## Protein content of cultured Pseudomonas entomophila L48 cells (rows 1–404 of 3238)

Pseudomonas entomophila is a Gram-negative bacterium that kills Drosophila when ingested, and it is widely used as a model gut pathogen. Here cultures of strain L48 were grown either with a solvent control or with palmitoleic acid, a monounsaturated 16-carbon fatty acid of the kind the fly gut makes more of when colonized by commensal Lactiplantibacillus plantarum. Whole-cell bacterial proteins were measured, and the conditions are considered together to describe what the cells contain.

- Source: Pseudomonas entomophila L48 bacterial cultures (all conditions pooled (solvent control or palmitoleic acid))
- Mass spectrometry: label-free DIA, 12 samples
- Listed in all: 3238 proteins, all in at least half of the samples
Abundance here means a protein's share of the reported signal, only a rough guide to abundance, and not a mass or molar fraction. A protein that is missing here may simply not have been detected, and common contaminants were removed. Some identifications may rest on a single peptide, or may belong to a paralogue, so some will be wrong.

| symbol | protein | abundance (%) |
| --- | --- | --- |
| tuf1 | Elongation factor Tu | 3.7 |
| oprF | Outer membrane protein OprF | 3 |
| hupB | DNA-binding protein HU-beta | 1.7 |
| groEL | Chaperonin GroEL | 1.6 |
| arcA | Arginine deiminase | 1.2 |
| argF | Ornithine carbamoyltransferase | 1.2 |
| rpsG | Small ribosomal subunit protein uS7 | 1.1 |
| rplA | Large ribosomal subunit protein uL1 | 1.1 |
| tsf | Elongation factor Ts | 1 |
| PSEEN1261 | Putative outer membrane protein OmpA family | 0.97 |
| pal | Peptidoglycan-associated lipoprotein | 0.94 |
| fusA-1 | Elongation factor G | 0.94 |
| rplO | Large ribosomal subunit protein uL15 | 0.91 |
| rplR | Large ribosomal subunit protein uL18 | 0.9 |
| rplJ | Large ribosomal subunit protein uL10 | 0.89 |
| rpsE | Small ribosomal subunit protein uS5 | 0.81 |
| rpsA | 30S ribosomal protein S1 | 0.8 |
| rplC | Large ribosomal subunit protein uL3 | 0.8 |
| sucC | Succinate--CoA ligase [ADP-forming] subunit beta | 0.79 |
| rpsK | Small ribosomal subunit protein uS11 | 0.79 |
| rplP | Large ribosomal subunit protein uL16 | 0.78 |
| rplB | Large ribosomal subunit protein uL2 | 0.77 |
| rpsD | Small ribosomal subunit protein uS4 | 0.77 |
| rplE | Large ribosomal subunit protein uL5 | 0.75 |
| rpsI | Small ribosomal subunit protein uS9 | 0.73 |
| PSEEN1206 | Thioredoxin peroxidase | 0.71 |
| algD | GDP-mannose 6-dehydrogenase | 0.7 |
| rplS | Large ribosomal subunit protein bL19 | 0.7 |
| rplV | Large ribosomal subunit protein uL22 | 0.69 |
| rpsP | Small ribosomal subunit protein bS16 | 0.68 |
| efp | Elongation factor P | 0.68 |
| rpsH | Small ribosomal subunit protein uS8 | 0.67 |
| rpsJ | Small ribosomal subunit protein uS10 | 0.66 |
| rpsN | Small ribosomal subunit protein uS14 | 0.66 |
| rplF | Large ribosomal subunit protein uL6 | 0.63 |
| PSEEN0539 | Hemolysin co-regulated protein 1A | 0.62 |
| rplD | Large ribosomal subunit protein uL4 | 0.61 |
| dnaK | Chaperone protein DnaK | 0.6 |
| ndk | Nucleoside diphosphate kinase | 0.57 |
| sucD | Succinate--CoA ligase | 0.57 |
| rpsM | Small ribosomal subunit protein uS13 | 0.56 |
| rplX | Large ribosomal subunit protein uL24 | 0.55 |
| rpsL | Small ribosomal subunit protein uS12 | 0.55 |
| rplU | Large ribosomal subunit protein bL21 | 0.54 |
| rplY | Large ribosomal subunit protein bL25 | 0.54 |
| rpsU | Small ribosomal subunit protein bS21 | 0.51 |
| rplN | Large ribosomal subunit protein uL14 | 0.5 |
| atpA | ATP synthase subunit alpha | 0.5 |
| sucB | Dihydrolipoyllysine-residue succinyltransferase component of 2-oxoglutarate dehydrogenase complex | 0.5 |
| rplK | Large ribosomal subunit protein uL11 | 0.5 |
| rpoA | DNA-directed RNA polymerase subunit alpha | 0.5 |
| arcC | Carbamate kinase | 0.49 |
| rpsB | Small ribosomal subunit protein uS2 | 0.48 |
| gabT | 5-aminovalerate aminotransferase DavT | 0.48 |
| aceE | Pyruvate dehydrogenase E1 component | 0.48 |
| atpD | ATP synthase subunit beta | 0.46 |
| rplM | Large ribosomal subunit protein uL13 | 0.46 |
| tig | Trigger factor | 0.45 |
| rpsC | Small ribosomal subunit protein uS3 | 0.44 |
| rplW | Large ribosomal subunit protein uL23 | 0.43 |
| lpd | Dihydrolipoyl dehydrogenase | 0.41 |
| rplQ | Large ribosomal subunit protein bL17 | 0.4 |
| rplT | Large ribosomal subunit protein bL20 | 0.39 |
| rplI | Large ribosomal subunit protein bL9 | 0.39 |
| PSEEN1500 | UDP-glucose 4-epimerase | 0.38 |
| phaF | Polyhydroxyalkanoate synthesis protein PhaF | 0.37 |
| rpsQ | Small ribosomal subunit protein uS17 | 0.37 |
| pnp | Polyribonucleotide nucleotidyltransferase | 0.36 |
| rpoB | DNA-directed RNA polymerase subunit beta | 0.34 |
| gabD | Succinate-semialdehyde dehydrogenase | 0.34 |
| hupN | DNA-binding protein HU form N | 0.34 |
| PSEEN0327 | NADP-dependent malic enzyme | 0.34 |
| mvaT | Transcriptional regulator MvaT, P16 subunit | 0.34 |
| guaB | Inosine-5'-monophosphate dehydrogenase | 0.33 |
| purA | Adenylosuccinate synthetase | 0.33 |
| idh | Isocitrate dehydrogenase | 0.32 |
| rpoC | DNA-directed RNA polymerase subunit beta' | 0.31 |
| guaA | GMP synthase [glutamine-hydrolyzing] | 0.31 |
| rpsR | Small ribosomal subunit protein bS18 | 0.3 |
| frr | Ribosome-recycling factor | 0.27 |
| pepA | Probable cytosol aminopeptidase | 0.26 |
| oprD | Porin D | 0.26 |
| PSEEN1279 | Putative lipoprotein | 0.26 |
| adhB | Alcohol dehydrogenase II | 0.25 |
| glyA-1 | Serine hydroxymethyltransferase | 0.25 |
| fda | Fructose-1,6-bisphosphate aldolase | 0.25 |
| etfB | Electron transfer flavoprotein subunit beta | 0.25 |
| htpG | Chaperone protein HtpG | 0.24 |
| PSEEN0524 | Type VI secretion system contractile sheath large subunit | 0.24 |
| glpK | Glycerol kinase | 0.23 |
| oprG | Outer membrane protein OprG | 0.23 |
| rpmD | Large ribosomal subunit protein uL30 | 0.22 |
| katA | Catalase | 0.22 |
| rpsF | Small ribosomal subunit protein bS6 | 0.22 |
| PSEEN3631 | Putative lipoprotein | 0.21 |
| sucA | 2-oxoglutarate dehydrogenase E1 component | 0.21 |
| eno | Enolase | 0.21 |
| groES | Co-chaperonin GroES | 0.21 |
| acnB | Aconitate hydratase B | 0.21 |
| ahcY | Adenosylhomocysteinase | 0.21 |
| nusG | Transcription termination/antitermination protein NusG | 0.21 |
| rpmB | Large ribosomal subunit protein bL28 | 0.21 |
| nusA | Transcription termination/antitermination protein NusA | 0.2 |
| icd | Isocitrate dehydrogenase | 0.2 |
| ilvE | Branched-chain-amino-acid aminotransferase | 0.2 |
| rpmC | Large ribosomal subunit protein uL29 | 0.2 |
| algC | Phosphomannomutase/phosphoglucomutase | 0.19 |
| gap-2 | Glyceraldehyde-3-phosphate dehydrogenase | 0.19 |
| PSEEN4005 | CsbD-like domain-containing protein | 0.19 |
| gdhB | NAD-specific glutamate dehydrogenase arginine inducible | 0.19 |
| infB | Translation initiation factor IF-2 | 0.19 |
| aceF | Acetyltransferase component of pyruvate dehydrogenase complex | 0.19 |
| adk | Adenylate kinase | 0.19 |
| oprH | Outer membrane protein H1 | 0.18 |
| rpsS | Small ribosomal subunit protein uS19 | 0.18 |
| mnl | Monalysin | 0.18 |
| rplL | Large ribosomal subunit protein bL12 | 0.18 |
| etfA | Electron transfer flavoprotein subunit alpha | 0.17 |
| ilvC | Ketol-acid reductoisomerase (NADP(+)) | 0.17 |
| PSEEN1502 | Putative UDP-N-acetylglucosamine 2-epimerase Wbjd | 0.17 |
| PSEEN5115 | 3-methylmercaptopropionyl-CoA dehydrogenase | 0.17 |
| sodB | Superoxide dismutase | 0.17 |
| ppiB | Peptidyl-prolyl cis-trans isomerase | 0.17 |
| clpX | ATP-dependent Clp protease ATP-binding subunit ClpX | 0.16 |
| rpmA | Large ribosomal subunit protein bL27 | 0.16 |
| PSEEN1724 | DUF2628 domain-containing protein | 0.16 |
| ribH | 6,7-dimethyl-8-ribityllumazine synthase | 0.16 |
| aspS | Aspartate--tRNA(Asp/Asn) ligase | 0.15 |
| ahpC | Alkyl hydroperoxide reductase C | 0.15 |
| rne | Ribonuclease E | 0.15 |
| fadB | Fatty acid oxidation complex subunit alpha | 0.15 |
| capA | Cold shock protein CapA | 0.15 |
| PSEEN0040 | DUF883 domain-containing protein | 0.14 |
| tal | Transaldolase | 0.14 |
| clpB | Chaperone protein ClpB | 0.14 |
| typA | Large ribosomal subunit assembly factor BipA | 0.14 |
| PSEEN1426 | Peptidyl-prolyl cis-trans isomerase | 0.14 |
| mvaV | Transcriptional regulator MvaT, P16 subunit | 0.14 |
| PSEEN1262 | DUF4398 domain-containing protein | 0.14 |
| lpxC | UDP-3-O-acyl-N-acetylglucosamine deacetylase | 0.13 |
| fadA | 3-ketoacyl-CoA thiolase | 0.13 |
| infC | Translation initiation factor IF-3 | 0.13 |
| ppsA | Phosphoenolpyruvate synthase | 0.13 |
| PSEEN0424 | Putative serine protein kinase | 0.13 |
| PSEEN1501 | Putative nucleoside-diphosphate-sugar epimerase WbjC | 0.13 |
| fabB | 3-oxoacyl-[acyl-carrier-protein] synthase 1 | 0.13 |
| mreB | Cell shape-determining protein MreB | 0.12 |
| ssb | Single-stranded DNA-binding protein | 0.12 |
| aspQ | Glutaminase-asparaginase | 0.12 |
| PSEEN0243 | Potassium binding protein Kbp | 0.12 |
| PSEEN5035 | Inclusion body protein | 0.12 |
| PSEEN0214 | Putative outer membrane porin OprE | 0.12 |
| glnA | Glutamine synthetase | 0.12 |
| PSEEN4469 | Nucleotide-binding protein PSEEN4469 | 0.12 |
| pgk | Phosphoglycerate kinase | 0.12 |
| pyrG | CTP synthase | 0.12 |
| PSEEN0936 | DUF2383 domain-containing protein | 0.12 |
| rpmG | Large ribosomal subunit protein bL33 | 0.12 |
| galU | UTP--glucose-1-phosphate uridylyltransferase | 0.11 |
| hutU | Urocanate hydratase | 0.11 |
| tapB | Cold shock protein | 0.11 |
| purC | Phosphoribosylaminoimidazole-succinocarboxamide synthase | 0.11 |
| PSEEN3415 | Zeta toxin domain-containing protein | 0.11 |
| rpmH | Large ribosomal subunit protein bL34 | 0.11 |
| murA | UDP-N-acetylglucosamine 1-carboxyvinyltransferase | 0.11 |
| trxB | Thioredoxin reductase | 0.11 |
| tktA | Transketolase | 0.11 |
| minD | Septum site-determining protein MinD | 0.11 |
| cheW | Purine-binding chemotaxis protein CheW | 0.11 |
| tpx | Thiol peroxidase | 0.11 |
| accC-1 | Biotin carboxylase | 0.11 |
| prs | Ribose-phosphate pyrophosphokinase | 0.11 |
| gltA | Citrate synthase | 0.11 |
| glmM | Phosphoglucosamine mutase | 0.1 |
| tyrB | Aminotransferase | 0.1 |
| carB | Carbamoyl phosphate synthase large chain | 0.1 |
| fabG | 3-oxoacyl-[acyl-carrier-protein] reductase | 0.1 |
| valS | Valine--tRNA ligase | 0.1 |
| purL | Phosphoribosylformylglycinamidine synthase | 0.1 |
| arcB | Ornithine cyclodeaminase | 0.1 |
| PSEEN2365 | Carboxynorspermidine dehydrogenase | 0.1 |
| cyoA | Ubiquinol oxidase subunit 2 | 0.1 |
| PSEEN3874 | Aspartokinase | 0.1 |
| atpG | ATP synthase gamma chain | 0.099 |
| PSEEN3393 | Putative Zinc-dependent carboxypeptidase (M14 family) | 0.099 |
| pykA | Pyruvate kinase | 0.099 |
| sdhA | Succinate dehydrogenase flavoprotein subunit | 0.097 |
| rpmF | Large ribosomal subunit protein bL32 | 0.096 |
| PSEEN4468 | Small-conductance mechanosensitive channel | 0.095 |
| hslU | ATP-dependent protease ATPase subunit HslU | 0.095 |
| rpmE | Large ribosomal subunit protein bL31 | 0.095 |
| yajC | Sec translocon accessory complex subunit YajC | 0.094 |
| mmsA-1 | methylmalonate-semialdehyde dehydrogenase (CoA acylating) | 0.094 |
| PSEEN2479 | Uncharacterized protein | 0.094 |
| metK | S-adenosylmethionine synthase | 0.093 |
| sdhD | Succinate dehydrogenase hydrophobic membrane anchor subunit | 0.092 |
| fadB1x | enoyl-CoA hydratase | 0.092 |
| nrdA | Ribonucleoside-diphosphate reductase | 0.091 |
| hflC | Protein HflC | 0.09 |
| PSEEN5378 | Putative molybdenum-pterin binding protein | 0.09 |
| proS | Proline--tRNA ligase | 0.089 |
| pckA | Phosphoenolpyruvate carboxykinase (ATP) | 0.088 |
| nrdB | Ribonucleoside-diphosphate reductase subunit beta | 0.088 |
| dacC | serine-type D-Ala-D-Ala carboxypeptidase | 0.087 |
| aroA | 3-phosphoshikimate 1-carboxyvinyltransferase | 0.086 |
| accB | Biotin carboxyl carrier protein of acetyl-CoA carboxylase | 0.085 |
| aldB | NAD+ dependent aldehyde dehydrogenase | 0.085 |
| folE | GTP cyclohydrolase 1 | 0.084 |
| aruC | Acetylornithine aminotransferase | 0.084 |
| acnA | Aconitate hydratase | 0.084 |
| mucD | Probable periplasmic serine endoprotease DegP-like | 0.082 |
| fabV | Enoyl-[acyl-carrier-protein] reductase | 0.081 |
| dnaN | Beta sliding clamp | 0.079 |
| ettA | Energy-dependent translational throttle protein EttA | 0.076 |
| hflK | Protein HflK | 0.076 |
| hemB | Delta-aminolevulinic acid dehydratase | 0.075 |
| hutH | Histidine ammonia-lyase | 0.075 |
| serA | D-3-phosphoglycerate dehydrogenase | 0.075 |
| bamA | Outer membrane protein assembly factor BamA | 0.074 |
| thrC | Threonine synthase | 0.074 |
| iscS | Cysteine desulfurase IscS | 0.074 |
| cysK | Cysteine synthase | 0.074 |
| algP | Alginate regulatory protein AlgP | 0.074 |
| rho | Transcription termination factor Rho | 0.073 |
| phaI | Polyhydroxyalkanoate granule-associated protein GA1 | 0.073 |
| thrS | Threonine--tRNA ligase | 0.073 |
| PSEEN4905 | Putative bacterioferritin | 0.073 |
| recA | Protein RecA | 0.073 |
| pheT | Phenylalanine--tRNA ligase beta subunit | 0.073 |
| PSEEN0528 | Putative ClpA/B-type protease | 0.072 |
| accD | Acetyl-coenzyme A carboxylase carboxyl transferase subunit beta | 0.072 |
| PSEEN4878 | Band 7 domain-containing protein | 0.072 |
| atpF | ATP synthase subunit b | 0.072 |
| pepN | Aminopeptidase N | 0.072 |
| PSEEN1145 | Fumarate hydratase class I | 0.071 |
| lon | Lon protease | 0.071 |
| PSEEN0915 | Putative outer membrane protein, OmpA family | 0.071 |
| PSEEN0681 | Beta-alanine--pyruvate transaminase | 0.071 |
| hisG | ATP phosphoribosyltransferase | 0.07 |
| dskA | RNA polymerase-binding transcription factor DksA | 0.07 |
| serS | Serine--tRNA ligase | 0.069 |
| rpoD | RNA polymerase sigma factor RpoD | 0.068 |
| PSEEN2956 | NAD-dependent aldehyde dehydrogenase | 0.068 |
| PSEEN2050 | DUF2934 domain-containing protein | 0.067 |
| PSEEN1396 | Putative long-chain fatty acid transporter | 0.067 |
| ftsA | Cell division protein FtsA | 0.067 |
| PSEEN3041 | Putative polyamine ABC transporter, ATP binding protein | 0.066 |
| rpsO | Small ribosomal subunit protein uS15 | 0.066 |
| carA | Carbamoyl phosphate synthase small chain | 0.066 |
| gatB | Aspartyl/glutamyl-tRNA(Asn/Gln) amidotransferase subunit B | 0.066 |
| pgi | Glucose-6-phosphate isomerase | 0.066 |
| leuS | Leucine--tRNA ligase | 0.065 |
| gyrB | DNA gyrase subunit B | 0.065 |
| PSEEN1035 | ornithine decarboxylase | 0.065 |
| argG | Argininosuccinate synthase | 0.063 |
| lysS | Lysine--tRNA ligase | 0.063 |
| PSEEN0895 | Putative lipoprotein | 0.062 |
| ftsZ | Cell division protein FtsZ | 0.061 |
| purB | Adenylosuccinate lyase | 0.061 |
| PSEEN2522 | Phosphoribosyltransferase domain-containing protein | 0.06 |
| glyS | Glycine--tRNA ligase beta subunit | 0.06 |
| capB | Cold shock protein CapB | 0.06 |
| PSEEN3127 | Putative oxidoreductase, aldo/keto reductase family | 0.059 |
| fbp | Fructose-1,6-bisphosphatase class 1 | 0.059 |
| PSEEN1063 | Putative response regulator, RegA/PrrA/ActR type | 0.059 |
| pgm | Phosphoglucomutase | 0.059 |
| gnd | 6-phosphogluconate dehydrogenase | 0.058 |
| PSEEN2521 | Putative inosine-5'-monophosphate dehydrogenase | 0.058 |
| petA | Ubiquinol-cytochrome c reductase iron-sulfur subunit | 0.058 |
| argS | Arginine--tRNA ligase | 0.058 |
| secA | Protein translocase subunit SecA | 0.057 |
| gatA | Glutamyl-tRNA(Gln) amidotransferase subunit A | 0.057 |
| PSEEN4099 | Putative DNA-binding stress protein, Dps family | 0.057 |
| PSEEN1092 | Ribosome hibernation promoting factor | 0.057 |
| rdgC | Recombination-associated protein RdgC | 0.057 |
| PSEEN2480 | Uncharacterized protein | 0.057 |
| alaS | Alanine--tRNA ligase | 0.056 |
| katG | Catalase-peroxidase | 0.056 |
| hcnC | Hydrogen cyanide synthase HcnC | 0.055 |
| sthA | Soluble pyridine nucleotide transhydrogenase | 0.055 |
| bamB | Outer membrane protein assembly factor BamB | 0.054 |
| PSEEN1744 | Putative 4-hydroxy-4-methyl-2-oxoglutarate aldolase | 0.053 |
| argB | Acetylglutamate kinase | 0.053 |
| fabA | 3-hydroxydecanoyl-[acyl-carrier-protein] dehydratase | 0.053 |
| sdhB | Succinate dehydrogenase iron-sulfur subunit | 0.053 |
| gyrA | DNA gyrase subunit A | 0.052 |
| rhlE | ATP-dependent RNA helicase RhlE | 0.052 |
| der | GTPase Der | 0.052 |
| gltX | Glutamate--tRNA ligase | 0.052 |
| PSEEN2828 | YbjN domain-containing protein | 0.052 |
| glyQ | Glycine--tRNA ligase alpha subunit | 0.051 |
| fur | Ferric uptake regulation protein | 0.051 |
| pyrH | Uridylate kinase | 0.051 |
| trxA | Thioredoxin | 0.051 |
| oprQ | Outer membrane protein OprE3 | 0.051 |
| purT | Formate-dependent phosphoribosylglycinamide formyltransferase | 0.051 |
| hisZ | ATP phosphoribosyltransferase regulatory subunit | 0.051 |
| oadA | Oxaloacetate decarboxylase, alpha subunit | 0.05 |
| leuA | 2-isopropylmalate synthase | 0.05 |
| ctpA | Carboxy-terminal processing protease | 0.05 |
| aruG | Arginine N-succinyltransferase | 0.05 |
| PSEEN0141 | Surface adhesion protein | 0.049 |
| PSEEN4851 | DUF2333 family protein | 0.049 |
| tolB | Tol-Pal system protein TolB | 0.049 |
| PSEEN2520 | 6-carboxy-5,6,7,8-tetrahydropterin synthase | 0.049 |
| PSEEN1594 | Acyl-coenzyme A dehydrogenase | 0.049 |
| argH | Argininosuccinate lyase | 0.049 |
| hfq | RNA-binding protein Hfq | 0.049 |
| PSEEN1923 | Putative acyl-CoA dehydrogenase | 0.048 |
| deaD | ATP-dependent RNA helicase DeaD | 0.048 |
| dapD | 2,3,4,5-tetrahydropyridine-2,6-dicarboxylate N-succinyltransferase | 0.048 |
| purH | Bifunctional purine biosynthesis protein PurH | 0.048 |
| clpA | ATP-dependent Clp protease, ATP-binding subunit ClpA | 0.048 |
| suhB | Inositol-1-monophosphatase | 0.048 |
| nuoC | NADH-quinone oxidoreductase subunit C/D | 0.048 |
| serC | Phosphoserine aminotransferase | 0.047 |
| algR | Alginate biosynthesis regulatory protein | 0.047 |
| purM | Phosphoribosylformylglycinamidine cyclo-ligase | 0.047 |
| fumC | Fumarate hydratase class II | 0.047 |
| zipA | Cell division protein ZipA | 0.046 |
| lysA-1 | Diaminopimelate decarboxylase | 0.046 |
| PSEEN5505 | Tim44-like domain-containing protein | 0.046 |
| PSEEN1820 | Putative regulator, PspA/IM30 family | 0.046 |
| PSEEN3927 | Type I secretion outer membrane protein, TolC | 0.046 |
| PSEEN1061 | DUF541 domain-containing protein | 0.045 |
| cysNC | Sulfate adenylyltransferase subunit 1 | 0.044 |
| yidC | Membrane protein insertase YidC | 0.044 |
| PSEEN5448 | Putative endoribonuclease L-PSP | 0.044 |
| secB | Protein-export protein SecB | 0.044 |
| ftsH | ATP-dependent zinc metalloprotease FtsH | 0.044 |
| mqo-1 | Probable malate:quinone oxidoreductase | 0.044 |
| metG | Methionine--tRNA ligase | 0.043 |
| nuoF | NADH-quinone oxidoreductase subunit F | 0.043 |
| mqo-2 | Probable malate:quinone oxidoreductase | 0.043 |
| purK | N5-carboxyaminoimidazole ribonucleotide synthase | 0.043 |
| fabF | 3-oxoacyl-[acyl-carrier-protein] synthase 2 | 0.043 |
| prlC | oligopeptidase A | 0.043 |
| PSEEN2368 | Probable transcriptional regulatory protein PSEEN2368 | 0.043 |
| hom | Homoserine dehydrogenase | 0.043 |
| purD | Phosphoribosylamine--glycine ligase | 0.042 |
| lptE | LPS-assembly lipoprotein LptE | 0.042 |
| PSEEN1475 | DUF2059 domain-containing protein | 0.042 |
| PSEEN5350 | Putative hemY protein | 0.041 |
| nusB | Transcription antitermination protein NusB | 0.041 |
| ompR | DNA-binding dual transcriptional regulator OmpR | 0.041 |
| rbfA | Ribosome-binding factor A | 0.041 |
| sdhC | Succinate dehydrogenase cytochrome b556 subunit | 0.041 |
| glnK | Nitrogen regulatory protein P-II | 0.041 |
| opgG | Glucans biosynthesis protein G | 0.04 |
| cysB | Transcriptional regulator CysB | 0.04 |
| purF | Amidophosphoribosyltransferase | 0.04 |
| bamD | Outer membrane protein assembly factor BamD | 0.04 |
| trpS | Tryptophan--tRNA ligase | 0.04 |
| A | 3,4-dihydroxy-2-butanone 4-phosphate synthase | 0.04 |
| asd | Aspartate-semialdehyde dehydrogenase | 0.04 |
| PSEEN2990 | Putative oxidoreductase, short chain dehydrogenase/reductase family | 0.039 |
| nuoG | NADH-quinone oxidoreductase | 0.039 |
| glmS | Glutamine--fructose-6-phosphate aminotransferase [isomerizing] | 0.039 |
| hpd | 4-hydroxyphenylpyruvate dioxygenase (4HPPD) (HPD) (HPPDase) | 0.039 |
| PSEEN0336 | SPOR domain-containing protein | 0.039 |
| PSEEN5103 | Putative lipoprotein | 0.039 |
| hisS | Histidine--tRNA ligase | 0.038 |
| PSEEN2055 | Pyrimidine/purine nucleotide 5'-monophosphate nucleosidase | 0.038 |
| PSEEN4211 | Putative outer membrane protein OmpH-like | 0.038 |
| PSEEN1798 | Putative oxidase with iron-sulfur cluster | 0.038 |
| ychF | Ribosome-binding ATPase YchF | 0.038 |
| PSEEN0843 | DNA-3-methyladenine glycosylase II | 0.038 |
| kdsA | 2-dehydro-3-deoxyphosphooctonate aldolase | 0.038 |
| PSEEN5113 | 3-methylmercaptopropionyl-CoA dehydrogenase | 0.037 |
| mscL | Large-conductance mechanosensitive channel | 0.037 |
| clpP | ATP-dependent Clp protease proteolytic subunit | 0.037 |
| PSEEN3045 | Putative non ribosomal peptide synthetase | 0.037 |
| ilvD | Dihydroxy-acid dehydratase | 0.037 |
| gpmI | 2,3-bisphosphoglycerate-independent phosphoglycerate mutase | 0.037 |
| PSEEN4063 | Putative lipoprotein | 0.037 |
| PSEEN3515 | DUF883 domain-containing protein | 0.037 |
| hemL | Glutamate-1-semialdehyde 2,1-aminomutase | 0.037 |
| pheS | Phenylalanine--tRNA ligase alpha subunit | 0.036 |
| PSEEN2567 | Chitin-binding type-4 domain-containing protein | 0.036 |
| PSEEN2011 | Putative glutathione S-transferase | 0.036 |
| ubiE | Ubiquinone/menaquinone biosynthesis C-methyltransferase UbiE | 0.036 |
| prfB | Peptide chain release factor 2 | 0.036 |
| PSEEN3951 | Putative ATP-dependent RNA helicase, DEAD box family | 0.036 |
| PSEEN4759 | Putative Acyl-CoA dehydrogenase | 0.036 |
| PSEEN4014 | Putative ATPase, AAA family | 0.036 |
| secY | Protein translocase subunit SecY | 0.035 |
| secD | Protein translocase subunit SecD | 0.035 |
| PSEEN1611 | Putative peptidase SppA | 0.035 |
| ilvH | Acetolactate synthase small subunit | 0.035 |
| topA | DNA topoisomerase 1 | 0.035 |
| fpr-1 | Ferredoxin--NADP reductase | 0.035 |
| xpt | Xanthine phosphoribosyltransferase | 0.035 |
| pyrD | Dihydroorotate dehydrogenase (quinone) | 0.034 |
| PSEEN3627 | Putative dienelactone hydrolase | 0.034 |
| tyrS | Tyrosine--tRNA ligase | 0.034 |
| PSEEN5322 | Putative membrane fusion protein | 0.034 |
| ileS | Isoleucine--tRNA ligase | 0.034 |
| aspA | Aspartate ammonia-lyase | 0.034 |
| PSEEN1547 | Putative enoyl-CoA hydratase/isomerase | 0.034 |
| glnS | Glutamine--tRNA ligase | 0.034 |
| murF | UDP-N-acetylmuramoyl-tripeptide--D-alanyl-D-alanine ligase | 0.034 |
| glmU | Bifunctional protein GlmU | 0.034 |
| cysI | Ferredoxin-nitrite reductase | 0.033 |
| PSEEN3076 | Uncharacterized protein | 0.033 |

Translation machinery leads the list, with elongation factors Tu, Ts, G and P alongside many ribosomal proteins, and it is joined by the major outer-membrane proteins OprF and an OmpA-family protein and by the peptidoglycan-associated lipoprotein. Arginine deiminase and ornithine carbamoyltransferase rank unusually high, which points to an active arginine deiminase pathway, a route Pseudomonas uses to make ATP when oxygen is limited. Hcp1, the secreted tube protein of the type VI secretion system, and GDP-mannose 6-dehydrogenase, which makes a precursor of alginate, also sit among the most abundant proteins.